**PARD3B (Partitioning defective 3 homolog B) in Homo sapiens**

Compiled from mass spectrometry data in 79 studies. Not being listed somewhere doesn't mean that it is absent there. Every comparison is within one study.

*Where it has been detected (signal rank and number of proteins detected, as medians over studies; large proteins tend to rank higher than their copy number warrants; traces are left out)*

• glomerulus | #450 of 1700 (4 studies, 180 to 1100)
• iPSC-derived retinal pigment epithelium | #1000 of 7600 (1 study)
• glomeruli | #480 of 1600 (3 studies, 250 to 590)
• kidney organoids | #980 of 4200 (1 study)
• ARPE-19 cells | #1400 of 8300 (1 study)
• HFFF2 cells | #2700 of 6700 (1 study)
• HFFF-TERT fibroblasts (Homo sapiens with human cytomegalovirus) | #2700 of 5800 (1 study)
• anterior lens capsule | #2900 of 5500 (1 study)
• mesangial cells | #3500 of 6800 (1 study)
• synovial fibroblasts | #3400 of 6000 (1 study)
• heart left ventricle | #3300 of 5500 (1 study)
• gingival fibroblasts (Homo sapiens with Human alphaherpesvirus 1) | #3300 of 5200 (1 study)
• MRC-5 cells | #3600 of 5900 (1 study)
• valve interstitial cells | #4100 of 7600 (1 study)
• MRC-5 cells (Homo sapiens with Simian adenovirus Y25 with Severe acute respiratory syndrome coronavirus 2) | #3600 of 5900 (1 study)
• dermal fibroblasts | #3700 of 5900 (3 studies, 3500 to 5400)
• kidney | #3600 of 5400 (2 studies, 2900 to 4400)
• D283 Med cells | #4800 of 9600 (1 study)
• iPSC-derived cardiomyocytes | #3900 of 6000 (1 study)
• HFFF-TERT fibroblasts (Homo sapiens with Human betaherpesvirus 5) | #4000 of 6200 (1 study)
• cerebral organoids | #4400 of 6900 (2 studies, 3700 to 5200)
• kidney tubulointerstitium | #4400 of 6800 (1 study)
• retinal pigment epithelium | #4600 of 7100 (1 study)
• HFFF2 cells (Homo sapiens with Human betaherpesvirus 5) | #4500 of 6800 (1 study)
• 1BR3-hTERT cells | #4700 of 7400 (1 study)
• LM2 cells | #4700 of 7400 (1 study)
• pancreatic tumor | #5300 of 8200 (2 studies)
• A549 cells | #5300 of 8100 (2 studies, 5200 to 5300)
• MDA-MB-231 cells | #5900 of 9500 (2 studies, 5200 to 6600)
• kidney tubular epithelial cells | #6400 of 9200 (1 study)
• MDA-MB-468 cells | #7500 of 11000 (1 study)

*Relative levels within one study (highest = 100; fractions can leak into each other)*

• pleura cancer cell lines 100, bone cancer cell lines 87, central nervous system cancer cell lines 72, prostate cancer cell lines 71, down to haematopoietic and lymphoid cancer cell lines 26
• SK-BR-3 cells 100, MCF7 cells 77, HCC1187 cells 67, LCC2 cells 67, down to HCC70 cells 36
• CAL-51 cells 100, HCC1143 cells 70, T47D cells 49, HCC1419 cells 45, down to MDA-MB-157 cells 38
• MDA-MB-453 cells 100, MDA-MB-468 cells 86, SUM185PE cells 73, HCC1599 cells 56, down to HCC2157 cells 34

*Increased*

• human 1BR3-hTERT immortalized fibroblasts; 6 Gy irradiation (48 h) vs untreated, in PBRM1 knockout cells: 1.3x (n=2)
• human A431 epidermoid carcinoma cells; gefitinib (48 h) vs untreated, both with BCL6 siRNA: 1.4x (n=3)
• human ASC/TERT1 adipose-derived mesenchymal stem cells carrying an empty vector; osteogenic induction for 14 days vs growth medium (day 0), mock control cells: 2.1x (n=3)
• human ASC/TERT1 adipose-derived mesenchymal stem cells carrying a control shRNA vector; osteogenic induction for 14 days vs growth medium (day 0), control shRNA cells: 6.3x (n=3)
• human neural stem cells differentiated in culture for 14 days vs human neural stem cells in culture; 14 days of differentiation (PBS) vs undifferentiated: quantified only in PBS (n=3)
• embryoid bodies differentiated from human hi12 iPSCs vs human hi12 induced pluripotent stem cells; embryoid bodies vs iPSCs: 1.9x (n=3)
• embryoid bodies differentiated from human H9 embryonic stem cells vs human H9 embryonic stem cells; embryoid body differentiation vs undifferentiated stem cells: 1.9x (n=3)
• human HEK cells with inducible His-tagged SPG7; doxycycline-induced SPG7 E409Q vs uninduced (DMSO): 1.7x (n=5)
• human HEK293T cells; chronic heat stress 39 °C for 4 days vs 37 °C, wild type: 2.2x (n=3)
• human HEK293T cells; chronic heat stress 39 °C for 4 days vs 37 °C, Hsp90β knockout: 1.7x (n=3)
• human HepG2 cells; JMJD5 knockout vs wild type: 3.3x (n=3)
• proliferative early-passage human IMR90 lung fibroblasts; DMAG-17 (3 days) vs untreated: 2.2x (n=3)
• proliferative early-passage human IMR90 lung fibroblasts; serum starvation (0.01% FBS, 1 day) vs complete medium: 1.6x (n=3)
• H9 human embryonic stem cells differentiating into induced neurons by NGN2 induction; day 2 vs day 0 of neuronal differentiation: 1.5x (n=2)
• H9 human embryonic stem cells differentiating into induced neurons by NGN2 induction; day 4 vs day 0 of neuronal differentiation: 2.4x (n=2)
• H9 human embryonic stem cells differentiating into induced neurons by NGN2 induction; day 6 vs day 0 of neuronal differentiation: 3.1x (n=2)
• H9 human embryonic stem cells differentiating into induced neurons by NGN2 induction; day 8 vs day 0 of neuronal differentiation: 2x (n=2); this study has 2 more such comparisons
• immortalized human KM155C25 skeletal muscle satellite cells; differentiation day 4 (96 h) vs proliferating myoblasts (day -1): 1.5x (n=3)
• human ReNcell neural stem cells differentiated into neurons; day 3 vs day 0 of neuronal induction, 2D culture: 2.1x (n=2)
• human naive pluripotent stem cells differentiated in 2D culture toward trophectoderm; 2% DMSO vs N2B27 medium without DMSO: 2.1x
• human WI-38 fibroblast cells; aging vs control: 1.7x

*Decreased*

• adrenal gland tissue from children; adrenocortical tumour vs normal adrenal tissue: 2.2x (n=32)
• surgically resected breast tissue from patients with triple-negative breast cancer; triple-negative breast tumor vs matched adjacent non-tumor tissue: 1.5x (n=9)
• human HEK293 wild-type cells; hypoxia (1% O2, 1 week) vs normoxia (21% O2): 2.1x (n=3)
• human induced pluripotent stem cells 201B7 vs human dermal fibroblasts HDF1388 in culture; iPSC 201B7 vs parental dermal fibroblasts: quantified only in Fibroblasts (n=3)
• human JMSU1 bladder cancer cells; erdafitinib-resistant vs parental: quantified only in parental (n=3)
• kidney organoids differentiated from human induced pluripotent stem cells; day 34 vs day 22 of differentiation: 33x (n=3)
• early-stage non-small cell lung cancer tumours; large cell neuroendocrine carcinoma vs adenocarcinoma: 1.3x (n=10)
• human induced pluripotent stem cell-derived retinal pigment epithelium monolayers; 48 h after enzymatic dissociation vs undissociated monolayer: 1.5x (n=3)
• in vitro differentiated human SGBS adipocytes; rosiglitazone vs DMSO (8 days): 1.7x (n=3)

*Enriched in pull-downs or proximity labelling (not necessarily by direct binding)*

• streptavidin pull-downs from human Flp-In T-REx HEK293 cells expressing BirA* fusion proteins, treated with tetracycline and biotin; EPHB6-BirA*-FLAG pull-down vs YFP-BirA*-FLAG control: quantified only in EPHB6 bait (n=3)
• streptavidin pull-downs of miniTurbo proximity labelling in human Flp-In T-REx 293 cells; LYN-miniTurbo pull-down vs GFP-miniTurbo, both DMSO: 3.6x (n=3)
• streptavidin pull-downs from human HEK293T cells; miniTurbo-CSNK1G1 (30 min biotin) vs miniTurbo-V5 alone (60 min biotin): quantified only in CK1γ1 bait (n=3)
• streptavidin pull-downs from human HEK293 T-REx cells expressing BirA*-FLAG fusions, induced with tetracycline and treated with biotin; EPHA2-BirA*-FLAG BioID vs YFP-BirA*-FLAG control: quantified only in EPHA2 BioID (n=3)
• streptavidin pull-downs from human Hep3B hepatocellular carcinoma cells expressing doxycycline-induced BirA-tagged proteins; BirA-alpha-catenin pull-down vs BirA empty vector: quantified only in BirA-CTNNA1 (n=4)
• streptavidin BioID pull-downs from human LX-2 hepatic stellate cells; BirA-YAP pull-down vs BirA empty: 16x (n=3)
• streptavidin BioID pull-downs from human LX-2 hepatic stellate cells; BirA-TAZ pull-down vs BirA empty: 23x (n=3)
• streptavidin pull-downs of biotinylated proteins from human MRC-5/hTERT lung fibroblasts expressing TurboID fusions; TYK2-TurboID vs TurboID-GFP-NES, no IFN-α2: 2.1x (n=3)
• streptavidin pull-downs of biotinylated proteins from human MRC-5/hTERT lung fibroblasts expressing TurboID fusions; TYK2-TurboID vs TurboID-GFP-NES, both with IFN-α2 for 20 min: 2.3x (n=3)
• streptavidin pull-downs of biotinylated proteins from human MRC-5/hTERT lung fibroblasts expressing TurboID fusions; TYK2-TurboID vs TurboID-GFP-NES, both with IFN-α2 for 120 min: 4.7x (n=3)

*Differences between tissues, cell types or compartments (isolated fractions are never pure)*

• Homo sapiens; fibroblast-like synoviocytes vs mesenchymal stromal cells: 4.3x higher (n=5)

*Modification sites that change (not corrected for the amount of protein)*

• S1009 phosphorylation (A0A087WZG6): human RPE-1 retinal pigment epithelial cells; DYRK1A(WT)-SFB overexpression vs parental: 1.4x higher (n=4)
• S1009 phosphorylation (A0A087WZG6): human RPE-1 retinal pigment epithelial cells; kinase-dead DYRK1A(K188R)-SFB vs wild-type DYRK1A-SFB overexpression: 1.6x lower (n=4)
• S1084 phosphorylation (Q8TEW8): human NCI-H358 lung cancer cells; MRTX1257 (72 h) vs DMSO: 2.2x higher (n=4)
• S1184 phosphorylation (Q8TEW8): human NCI-H358 lung cancer cells; MRTX1257 (72 h) vs DMSO: 2.5x higher (n=4)
• S1184 phosphorylation (Q8TEW8): human SW837 colorectal cancer cells; MRTX1257 (72 h) vs DMSO: 1.5x higher (n=4)
• S141 phosphorylation (Q8TEW8): human cardiac myocytes (HCM) in culture; 10% serum (10 min) vs untreated: 2x higher (n=4)
• S141 phosphorylation (Q8TEW8): differentiated human SGBS adipocytes at day 12; 2 µM rosiglitazone vs solvent control: 4x lower (n=4)
• S141 phosphorylation (Q8TEW8): differentiated human SGBS adipocytes at day 12 vs human SGBS preadipocytes; differentiated adipocytes (solvent) vs preadipocytes: 2.8x higher (n=4)
• S292 phosphorylation (A0A087WZG6): human RPE-1 retinal pigment epithelial cells; DYRK1A(WT)-SFB overexpression vs parental: 1.5x higher (n=4)
• S292 phosphorylation (A0A087WZG6): human RPE-1 retinal pigment epithelial cells; kinase-dead DYRK1A(K188R)-SFB vs wild-type DYRK1A-SFB overexpression: 1.7x lower (n=4)
• S352 phosphorylation (Q8TEW8): human HEK293 cells; 14H SGK inhibitor vs DMSO, both with IGF1: 2.2x lower (n=3)
• S352 phosphorylation (Q8TEW8): human RPE1 epithelial cells; DYRK1B-SFB overexpression (doxycycline, 36 h) vs DYRK1B control line: 1.8x higher (n=2)
• S352 phosphorylation (Q8TEW8): differentiated human SGBS adipocytes at day 12; 2 µM rosiglitazone vs solvent control: 5x lower (n=4)
• S352 phosphorylation (Q8TEW8): differentiated human SGBS adipocytes at day 12 vs human SGBS preadipocytes; differentiated adipocytes (solvent) vs preadipocytes: 9.6x higher (n=4)
• S352 phosphorylation (Q8TEW8): human SW-480 colorectal adenocarcinoma cells; LB-100 (4 µM, 12 h) vs untreated: quantified only in untreated (n=4)
• S366 phosphorylation (Q8TEW8): human ML-1 cells; 10% serum (10 min) vs untreated: 12x lower (n=4)
• S368 phosphorylation (Q8TEW8): human ML-1 cells; 10% serum (10 min) vs untreated: 30x lower (n=4)
• S635 phosphorylation (Q8TEW8): human pancreatic islets from an organ donor; GLP-1 (100 nM) vs buffer with 10 mM glucose: 5x higher (n=4)
• S656 phosphorylation (A0A087WZG6): human RPE-1 retinal pigment epithelial cells; DYRK1A(WT)-SFB overexpression vs parental: 1.6x higher (n=4)
• S656 phosphorylation (A0A087WZG6): human RPE-1 retinal pigment epithelial cells; kinase-dead DYRK1A(K188R)-SFB vs wild-type DYRK1A-SFB overexpression: 2.2x lower (n=4)
• S710 phosphorylation (Q8TEW8): human cardiac myocytes (HCM) in culture; 10% serum (10 min) vs untreated: 3.9x lower (n=4)
• S710 phosphorylation (Q8TEW8): human DLD-1 cells; 10% serum (10 min) vs untreated: 2.6x lower (n=4)
• S710 phosphorylation (Q8TEW8): human ML-1 cells; 10% serum (10 min) vs untreated: 4.5x lower (n=4)
• S710 phosphorylation (Q8TEW8): human RPE1 epithelial cells; DYRK1B-SFB overexpression (doxycycline, 36 h) vs DYRK1B control line: 1.7x higher (n=2)
• S710 phosphorylation (Q8TEW8): differentiated human SGBS adipocytes at day 12; 2 µM rosiglitazone vs solvent control: 4.7x lower (n=4)
• S730 phosphorylation (Q8TEW8): differentiated human SGBS adipocytes at day 12; 2 µM rosiglitazone vs solvent control: 4.1x lower (n=4)
• S730 phosphorylation (Q8TEW8): differentiated human SGBS adipocytes at day 12 vs human SGBS preadipocytes; differentiated adipocytes (solvent) vs preadipocytes: 3.2x higher (n=4)
• S732 phosphorylation (Q8TEW8): human RPE1 epithelial cells; DYRK1B-SFB overexpression (doxycycline, 36 h) vs DYRK1B control line: 1.4x higher (n=2)
• S744 phosphorylation (Q8TEW8): differentiated human SGBS adipocytes at day 12; 2 µM rosiglitazone vs solvent control: 4.5x lower (n=4)
• S744 phosphorylation (Q8TEW8): differentiated human SGBS adipocytes at day 12 vs human SGBS preadipocytes; differentiated adipocytes (solvent) vs preadipocytes: 3.8x higher (n=4)
• S746 phosphorylation (Q8TEW8): human NCI-H358 lung cancer cells; MRTX1257 (72 h) vs DMSO: 1.6x higher (n=4)
• S780 phosphorylation (Q8TEW8): human DLD-1 cells; 10% serum (10 min) vs untreated: 2.7x lower (n=4)
• S90 phosphorylation (Q8TEW8): differentiated human SGBS adipocytes at day 12 vs human SGBS preadipocytes; differentiated adipocytes (solvent) vs preadipocytes: quantified only in solvent (n=4)
• S971 and/or S973 phosphorylation (Q8TEW8): human HEK293 cells; 14H SGK inhibitor vs DMSO, both with IGF1: 1.8x lower (n=3)
• S971 and/or S973 phosphorylation (Q8TEW8): human JMSU1 bladder cancer cells; erdafitinib-resistant vs parental: 6.1x lower (n=3)
• T59 phosphorylation (A0A087WZG6): human RPE-1 retinal pigment epithelial cells; kinase-dead DYRK1A(K188R)-SFB vs wild-type DYRK1A-SFB overexpression: 1.7x lower (n=4)
• T695 phosphorylation (Q8TEW8): differentiated human SGBS adipocytes at day 12; 2 µM rosiglitazone vs solvent control: quantified only in solvent (n=4)
• T695 phosphorylation (Q8TEW8): differentiated human SGBS adipocytes at day 12 vs human SGBS preadipocytes; differentiated adipocytes (solvent) vs preadipocytes: 2.7x higher (n=4)
• Y1056 phosphorylation (Q8TEW8): human LS174T colorectal carcinoma cells; regorafenib, erlotinib and GDC-0994 combination vs vehicle: 12x lower (n=2)